== Rattus norvegicus Naa20 (N-alpha-acetyltransferase 20) [B2RZ44] ==

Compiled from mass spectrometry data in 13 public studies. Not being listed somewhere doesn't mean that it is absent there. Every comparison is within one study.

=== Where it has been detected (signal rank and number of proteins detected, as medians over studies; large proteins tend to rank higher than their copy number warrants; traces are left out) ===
• INS-1E cells [rank 2800 of 10000 (1 study)]
• bone marrow mesenchymal stromal cells [rank 3000 of 7300 (1 study)]
• INS-1 cells [rank 2600 of 4600 (1 study)]
• cardiomyocytes [rank 2400 of 4000 (1 study)]
• primitive heart tube [rank 3400 of 7100 (1 study)]
• spinal cord [rank 3500 of 6700 (2 studies, 2300 to 4700)]
• NR8383 cells [rank 3500 of 6000 (1 study)]
• cultured neuronal cells [rank 3800 of 6300 (1 study)]
• kidney [rank 4600 of 7600 (2 studies, 4200 to 5000)]
• heart primordium [rank 4600 of 7200 (1 study)]

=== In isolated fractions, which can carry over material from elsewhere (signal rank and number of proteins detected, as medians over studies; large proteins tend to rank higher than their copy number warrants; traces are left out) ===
• INS-1E cells, cytoplasm [rank 1900 of 6800 (1 study)]

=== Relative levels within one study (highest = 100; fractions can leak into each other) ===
• fractions of INS-1E cells: cytoplasm 100, whole 64, membranes 53, nucleus 10

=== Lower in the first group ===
• angiotumoroids of primary rat breast tumor cells co-cultured with adipose-derived microvascular fragments in low-attachment culture vs spheroids of primary rat breast tumor cells grown in low-attachment culture; angiotumoroid (tumor cells plus microvascular fragments) vs tumor cell spheroid: 2-fold (n=4)
• angiotumoroids of primary rat breast tumor cells co-cultured with adipose-derived microvascular fragments in low-attachment culture vs spheroids of rat adipose-derived microvascular fragments grown in low-attachment culture; angiotumoroid (tumor cells plus microvascular fragments) vs microvascular fragment spheroid: 1.5-fold (n=4)
• membrane-enriched fraction of rat L6 myoblast cell line differentiated into myotubes; 3 days of differentiation vs undifferentiated myoblasts: 1.3-fold (n=3)

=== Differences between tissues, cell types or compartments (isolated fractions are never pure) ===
• Rattus norvegicus INS-1E cells; nucleus vs total lysate: 5.9-fold lower (n=3)